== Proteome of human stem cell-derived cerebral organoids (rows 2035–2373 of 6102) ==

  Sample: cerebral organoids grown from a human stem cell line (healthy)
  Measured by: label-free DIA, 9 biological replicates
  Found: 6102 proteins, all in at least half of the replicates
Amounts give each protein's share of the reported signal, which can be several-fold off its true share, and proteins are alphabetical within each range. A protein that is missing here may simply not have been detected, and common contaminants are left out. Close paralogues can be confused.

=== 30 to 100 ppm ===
  ADAP1, Arf-GAP with dual PH domain-containing protein 1
  AIMP2, Aminoacyl tRNA synthase complex-interacting multifunctional protein 2
  AKT1S1, Proline-rich AKT1 substrate 1
  AMACR, Alpha-methylacyl-CoA racemase
  BRIX1, Ribosome biogenesis protein BRX1 homolog
  C11orf68, UPF0696 protein C11orf68
  C8orf82, UPF0598 protein C8orf82
  CBR3, Carbonyl reductase [NADPH] 3
  CD47, Leukocyte surface antigen CD47
  CDKN2AIPNL, CDKN2AIP N-terminal-like protein
  CHMP3, Charged multivesicular body protein 3
  CLPP, ATP-dependent Clp protease proteolytic subunit, mitochondrial
  CNRIP1, CB1 cannabinoid receptor-interacting protein 1
  COL26A1, Collagen alpha-1(XXVI) chain
  COL6A2, Collagen alpha-2(VI) chain
  COPS5, COP9 signalosome complex subunit 5
  CREBBP, CREB-binding protein
  CSTF1, Cleavage stimulation factor subunit 1
  CTCF, Transcriptional repressor CTCF
  CYB5R1, NADH-cytochrome b5 reductase 1
  DNMT1, DNA (cytosine-5)-methyltransferase 1
  EDIL3, EGF-like repeat and discoidin I-like domain-containing protein 3
  EIF4A2, Eukaryotic initiation factor 4A-II
  EIPR1, EARP and GARP complex-interacting protein 1
  ELAC2, Zinc phosphodiesterase ELAC protein 2
  ELOB, Elongin-B
  EML3, Echinoderm microtubule-associated protein-like 3
  ENO3, Beta-enolase
  ENOPH1, Enolase-phosphatase E1
  EXOSC9, Exosome complex component RRP45
  FKBP10, Peptidyl-prolyl cis-trans isomerase FKBP10
  FSTL1, Follistatin-related protein 1
  GCC2, GRIP and coiled-coil domain-containing protein 2
  GIT1, ARF GTPase-activating protein GIT1
  GPRIN1, G protein-regulated inducer of neurite outgrowth 1
  GSTA4, Glutathione S-transferase A4
  HSPA14, Heat shock 70 kDa protein 14
  HYI, Putative hydroxypyruvate isomerase
  IGSF8, Immunoglobulin superfamily member 8
  INTS6L, Integrator complex subunit 6-like
  KHDRBS3, KH domain-containing, RNA-binding, signal transduction-associated protein 3
  KPNA3, Importin subunit alpha-4
  LACTB2, Endoribonuclease LACTB2
  LGALSL, Galectin-related protein
  LINGO1, Leucine-rich repeat and immunoglobulin-like domain-containing nogo receptor-interacting protein 1
  LSM14B, Protein LSM14 homolog B
  MICALL1, MICAL-like protein 1
  MRPL15, Large ribosomal subunit protein uL15m
  MRPL17, Large ribosomal subunit protein bL17m
  MTM1, Myotubularin
  MUC16, Mucin-16
  NADSYN1, Glutamine-dependent NAD(+) synthetase
  NDRG4, Protein NDRG4
  NRXN1, Neurexin-1
  NUBP1, Cytosolic Fe-S cluster assembly factor NUBP1
  OPLAH, 5-oxoprolinase
  PALMD, Palmdelphin
  PHF14, PHD finger protein 14
  PLPPR3, Phospholipid phosphatase-related protein type 3
  POLB, DNA polymerase beta
  POR, NADPH--cytochrome P450 reductase
  PPL, Periplakin
  PRKRA, Interferon-inducible double-stranded RNA-dependent protein kinase activator A
  PSMD5, 26S proteasome non-ATPase regulatory subunit 5
  PTRHD1, Putative peptidyl-tRNA hydrolase PTRHD1
  PYCR3, Pyrroline-5-carboxylate reductase 3
  RAB21, Ras-related protein Rab-21
  RAB3A, Ras-related protein Rab-3A
  RBM22, Pre-mRNA-splicing factor RBM22
  RBM33, RNA-binding protein 33
  RPAP3, RNA polymerase II-associated protein 3
  RSPH1, Radial spoke head 1 homolog
  RSRC2, Arginine/serine-rich coiled-coil protein 2
  SAP30BP, SAP30-binding protein
  SBF1, Myotubularin-related protein 5
  SEPHS2, Selenide, water dikinase 2
  SF3B1, Splicing factor 3B subunit 1
  SH3KBP1, SH3 domain-containing kinase-binding protein 1
  SHROOM2, Protein Shroom2
  SLIT2, Slit homolog 2 protein
  SNCB, Beta-synuclein
  SRSF12, Serine/arginine-rich splicing factor 12
  STOML2, Stomatin-like protein 2, mitochondrial
  SUCLA2, Succinate--CoA ligase [ADP-forming] subunit beta, mitochondrial
  SV2A, Synaptic vesicle glycoprotein 2A
  SYN2, Synapsin-2
  SYNPO2, Synaptopodin-2
  TAF4, Transcription initiation factor TFIID subunit 4
  TCEAL4, Transcription elongation factor A protein-like 4
  THAP4, Peroxynitrite isomerase THAP4
  TIA1, Cytotoxic granule associated RNA binding protein TIA1
  VDAC1, Non-selective voltage-gated ion channel VDAC1
  VPS4B, Vacuolar protein sorting-associated protein 4B
  WASH3P/WASH2P, Putative WAS protein family homolog 3
  WDR54, WD repeat-containing protein 54
  YY2/YY1, Transcription factor YY2
  ZC3H14, Zinc finger CCCH domain-containing protein 14

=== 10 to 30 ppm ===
  ABCF1, ATP-binding cassette sub-family F member 1
  AGO2, Protein argonaute-2
  AGPS, Alkyldihydroxyacetonephosphate synthase, peroxisomal
  ALDH1L2, Mitochondrial 10-formyltetrahydrofolate dehydrogenase
  ANK3, Ankyrin-3
  ANKRD17, Ankyrin repeat domain-containing protein 17
  AP1B1, AP-1 complex subunit beta-1
  AP2A1, AP-2 complex subunit alpha-1
  ARFGAP3, ADP-ribosylation factor GTPase-activating protein 3
  ARFIP1, Arfaptin-1
  ARG2, Arginase-2, mitochondrial
  ARMT1, Damage-control phosphatase ARMT1
  ASRGL1, Isoaspartyl peptidase/L-asparaginase
  ATE1, Arginyl-tRNA--protein transferase 1
  ATP5MF, ATP synthase F(0) complex subunit f, mitochondrial
  BCAM, Basal cell adhesion molecule
  BCAS2, Pre-mRNA-splicing factor SPF27
  BCHE, Cholinesterase
  BGN, Biglycan
  BUD13, BUD13 homolog
  BUD31, Protein BUD31 homolog
  C19orf53, Leydig cell tumor 10 kDa protein homolog
  C2orf49, Ashwin
  CACHD1, VWFA and cache domain-containing protein 1
  CASKIN1, Caskin-1
  CCDC43, Coiled-coil domain-containing protein 43
  CD59, CD59 glycoprotein
  CD63, CD63 antigen
  CD9, CD9 antigen
  CDH13, Cadherin-13
  CDO1, Cysteine dioxygenase type 1
  CELF2, CUGBP Elav-like family member 2
  CIAO1, Probable cytosolic iron-sulfur protein assembly protein CIAO1
  CIAO3, Cytosolic iron-sulfur assembly component 3
  CKM, Creatine kinase M-type
  CNTFR, Ciliary neurotrophic factor receptor subunit alpha
  COMT, Catechol O-methyltransferase
  COX6B1, Cytochrome c oxidase subunit 6B1
  CPNE3, Copine-3
  CPSF3, Cleavage and polyadenylation specificity factor subunit 3
  CSAD, Cysteine sulfinic acid decarboxylase
  CSK, Tyrosine-protein kinase CSK
  CSNK1A1, Casein kinase I isoform alpha
  CTSZ, Cathepsin Z
  DCAF5, DDB1- and CUL4-associated factor 5
  DCAF8, DDB1- and CUL4-associated factor 8
  DCPS, m7GpppX diphosphatase
  DCTD, Deoxycytidylate deaminase
  DCUN1D1, DCN1-like protein 1
  DCUN1D4, DCN1-like protein 4
  DDOST, Dolichyl-diphosphooligosaccharide--protein glycosyltransferase 48 kDa subunit
  DDR1, Epithelial discoidin domain-containing receptor 1
  DDX5, Probable ATP-dependent RNA helicase DDX5
  DGLUCY, D-glutamate cyclase, mitochondrial
  DHRS11, Dehydrogenase/reductase SDR family member 11
  DIDO1, Death-inducer obliterator 1
  DNAH9, Dynein axonemal heavy chain 9
  DNAJC17, DnaJ homolog subfamily C member 17
  DNAJC9, DnaJ homolog subfamily C member 9
  EDC3, Enhancer of mRNA-decapping protein 3
  EIF3CL/EIF3C, Eukaryotic translation initiation factor 3 subunit C-like protein
  EIF3H, Eukaryotic translation initiation factor 3 subunit H
  EIF3I, Eukaryotic translation initiation factor 3 subunit I
  ELN, Elastin
  EMILIN1, EMILIN-1
  EPB41L2, Band 4.1-like protein 2
  EXOSC2, Exosome complex component RRP4
  EXOSC6, Exosome complex component MTR3
  FAM120A, Constitutive coactivator of PPAR-gamma-like protein 1
  FILIP1L, Filamin A-interacting protein 1-like
  FMR1, Fragile X messenger ribonucleoprotein 1
  FN1, Fibronectin
  FOLR1, Folate receptor alpha
  FREM1, FRAS1-related extracellular matrix protein 1
  GADD45GIP1, Large ribosomal subunit protein mL64
  GDPD2, Glycerophosphoinositol inositolphosphodiesterase GDPD2
  GGACT, Gamma-glutamylaminecyclotransferase
  GIGYF2, GRB10-interacting GYF protein 2
  GLG1, Golgi apparatus protein 1
  GNA11, Guanine nucleotide-binding protein subunit alpha-11
  GSTM1, Glutathione S-transferase Mu 1
  HDAC4, Histone deacetylase 4
  HSPB8, Heat shock protein beta-8
  IAH1, Isoamyl acetate-hydrolyzing esterase 1 homolog
  IGFBP3, Insulin-like growth factor-binding protein 3
  IMPDH1, Inosine-5'-monophosphate dehydrogenase 1
  ISCU, Iron-sulfur cluster assembly enzyme ISCU
  JMJD6, Bifunctional arginine demethylase and lysyl-hydroxylase JMJD6
  KIF3A, Kinesin-like protein KIF3A
  LAMA4, Laminin subunit alpha-4
  LARP7, La-related protein 7
  LMAN2, Vesicular integral-membrane protein VIP36
  LMO7, LIM domain only protein 7
  LSM1, U6 snRNA-associated Sm-like protein LSm1
  LSM12, Protein LSM12
  LTBP2, Latent-transforming growth factor beta-binding protein 2
  MAGOH/MAGOHB, Protein mago nashi homolog
  MAML2, Mastermind-like protein 2
  MAP1S, Microtubule-associated protein 1S
  MAP4K4, Mitogen-activated protein kinase kinase kinase kinase 4
  MAPK3, Mitogen-activated protein kinase 3
  MAPK8IP3, C-Jun-amino-terminal kinase-interacting protein 3
  MBNL2/MBNL1, Muscleblind-like protein 2
  MCM5, DNA replication licensing factor MCM5
  METTL14, N(6)-adenosine-methyltransferase non-catalytic subunit METTL14
  METTL3, N(6)-adenosine-methyltransferase catalytic subunit METTL3
  MPHOSPH10, U3 small nucleolar ribonucleoprotein protein MPP10
  MRAS, Ras-related protein M-Ras
  MRPL12, Large ribosomal subunit protein bL12m
  MRPL24, Large ribosomal subunit protein uL24m
  MRPL43, Large ribosomal subunit protein mL43
  MRPL58, Large ribosomal subunit protein mL62
  MRPS30, Large ribosomal subunit protein mL65
  MSH6, DNA mismatch repair protein Msh6
  MTMR1, Phosphatidylinositol-3-phosphate phosphatase MTMR1
  MTMR2, Phosphatidylinositol-3,5-bisphosphate 3-phosphatase MTMR2
  MYBPC2, Myosin-binding protein C, fast-type
  MYH11, Myosin-11
  MYL6B, Myosin light chain 6B
  MYO5A, Unconventional myosin-Va
  NAA10, N-alpha-acetyltransferase 10
  NACAD, NAC-alpha domain-containing protein 1
  NCOA6, Nuclear receptor coactivator 6
  NDRG1, Protein NDRG1
  NEBL, Nebulette
  NELFA, Negative elongation factor A
  NELL2, Protein kinase C-binding protein NELL2
  NNT, NAD(P) transhydrogenase, mitochondrial
  NOTCH2, Neurogenic locus notch homolog protein 2
  NSUN2, RNA cytosine C(5)-methyltransferase NSUN2
  NUP214, Nuclear pore complex protein Nup214
  NUP88, Nuclear pore complex protein Nup88
  OLFML3, Olfactomedin-like protein 3
  OTUD6B, Deubiquitinase OTUD6B
  OXSR1, Serine/threonine-protein kinase OSR1
  P4HTM, Transmembrane prolyl 4-hydroxylase
  PACS1, Phosphofurin acidic cluster sorting protein 1
  PANK4, 4'-phosphopantetheine phosphatase
  PARG, Poly(ADP-ribose) glycohydrolase
  PBRM1, Protein polybromo-1
  PBXIP1, Pre-B-cell leukemia transcription factor-interacting protein 1
  PFDN4, Prefoldin subunit 4
  PGGT1B, Geranylgeranyl transferase type-1 subunit beta
  PHB1, Prohibitin 1
  PIN4, Peptidyl-prolyl cis-trans isomerase NIMA-interacting 4
  PM20D2, Xaa-Arg dipeptidase
  PML, Protein PML
  POLDIP2, Polymerase delta-interacting protein 2
  POLDIP3, Polymerase delta-interacting protein 3
  PON2, Serum paraoxonase/arylesterase 2
  POTEI, POTE ankyrin domain family member I
  PPIC, Peptidyl-prolyl cis-trans isomerase C
  PPIE, Peptidyl-prolyl cis-trans isomerase E
  PRPF4, U4/U6 small nuclear ribonucleoprotein Prp4
  PSME2, Proteasome activator complex subunit 2
  PSME3, Proteasome activator complex subunit 3
  PTPRS, Receptor-type tyrosine-protein phosphatase S
  RAB11FIP1, Rab11 family-interacting protein 1
  RABEPK, Rab9 effector protein with kelch motifs
  RABGGTB, Geranylgeranyl transferase type-2 subunit beta
  RABL6, Rab-like protein 6
  RALB, Ras-related protein Ral-B
  RANBP3, Ran-binding protein 3
  RBBP5, Retinoblastoma-binding protein 5
  RBBP9, Serine hydrolase RBBP9
  RBM42, RNA-binding protein 42
  RBM6, RNA-binding protein 6
  RBSN, Rabenosyn-5
  RCC1L, RCC1-like G exchanging factor-like protein
  REPS1, RalBP1-associated Eps domain-containing protein 1
  RFX5, DNA-binding protein RFX5
  RNF2, E3 ubiquitin-protein ligase RING2
  RNF20, E3 ubiquitin-protein ligase BRE1A
  RPL26/RPL26L1, Large ribosomal subunit protein uL24
  RPL37A, Large ribosomal subunit protein eL43
  RPS11, Small ribosomal subunit protein uS17
  RPS4Y1/RPS4X, Small ribosomal subunit protein eS4, Y isoform 1
  RRS1, Ribosome biogenesis regulatory protein homolog
  RSBN1, Lysine-specific demethylase 9
  RSF1, Remodeling and spacing factor 1
  RSPH4A, Radial spoke head protein 4 homolog A
  S100A10, Protein S100-A10
  SCAF1, Splicing factor, arginine/serine-rich 19
  SDCBP, Syntenin-1
  SERPING1, Plasma protease C1 inhibitor
  SERPINI1, Neuroserpin
  SEZ6L2, Seizure 6-like protein 2
  SH3BGRL2, SH3 domain-binding glutamic acid-rich-like protein 2
  SHANK2, SH3 and multiple ankyrin repeat domains protein 2
  SLC25A6, ADP/ATP translocase 3
  SLK, STE20-like serine/threonine-protein kinase
  SMAP2, Stromal membrane-associated protein 2
  SNAP25, Synaptosomal-associated protein 25
  SNCG, Gamma-synuclein
  SNTB1, Beta-1-syntrophin
  SNX6, Sorting nexin-6
  SON, Protein SON
  SPATS2L, SPATS2-like protein
  SPOCK1, Testican-1
  SQSTM1, Sequestosome-1
  SRP19, Signal recognition particle 19 kDa protein
  STRBP, Spermatid perinuclear RNA-binding protein
  SUGP1, SURP and G-patch domain-containing protein 1
  SWAP70, Switch-associated protein 70
  SYAP1, Synapse-associated protein 1
  SYNJ1, Synaptojanin-1
  SYP, Synaptophysin
  TAB1, TGF-beta-activated kinase 1 and MAP3K7-binding protein 1
  TATDN1, Deoxyribonuclease TATDN1
  TATDN3, Deoxyribonuclease TATDN3
  TBL1XR1, F-box-like/WD repeat-containing protein TBL1XR1
  THSD7A, Thrombospondin type-1 domain-containing protein 7A
  TLN2, Talin-2
  TOM1L1, TOM1-like protein 1
  TOP2B, DNA topoisomerase 2-beta
  TP53RK, EKC/KEOPS complex subunit TP53RK
  TPD52L1, Tumor protein D53
  TRMT6, tRNA (adenine(58)-N(1))-methyltransferase non-catalytic subunit TRM6
  TSFM, Elongation factor Ts, mitochondrial
  TTC5, Tetratricopeptide repeat protein 5
  TUBA8, Tubulin alpha-8 chain
  TUBG1, Tubulin gamma-1 chain
  UBE2K, Ubiquitin-conjugating enzyme E2 K
  UCHL3, Ubiquitin carboxyl-terminal hydrolase isozyme L3
  UFC1, Ubiquitin-fold modifier-conjugating enzyme 1
  UNC119, Protein unc-119 homolog A
  VAMP2/VAMP3, Vesicle-associated membrane protein 2
  VARS1, Valine--tRNA ligase
  WDR18, WD repeat-containing protein 18
  WDR82, WD repeat-containing protein 82
  XRN2, 5'-3' exoribonuclease 2
  YY1, Transcriptional repressor protein YY1
  ZC3H13, Zinc finger CCCH domain-containing protein 13
  ZFP91, E3 ubiquitin-protein ligase ZFP91
  ZFYVE19, Abscission/NoCut checkpoint regulator
  ZHX2, Zinc fingers and homeoboxes protein 2
  ZNF148, Zinc finger protein 148
  ZNF326, DBIRD complex subunit ZNF326
  ZNF512B, Zinc finger protein 512B
  ZNF608, Zinc finger protein 608
  ZNF638, Zinc finger protein 638
  ZNRD2, Protein ZNRD2